== Oryza sativa OsJ_28543 (HECT-type E3 ubiquitin transferase) ==

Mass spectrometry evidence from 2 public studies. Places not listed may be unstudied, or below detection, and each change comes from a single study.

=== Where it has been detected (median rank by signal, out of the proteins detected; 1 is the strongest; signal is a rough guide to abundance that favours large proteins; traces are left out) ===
* seed  rank 2300 of 6000 (1 study)
* leaf  rank 3400 of 7700 (2 studies, 2800 to 4000)

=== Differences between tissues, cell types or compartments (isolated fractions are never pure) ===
* seed vs leaf, in Oryza sativa: 2× higher (n=3)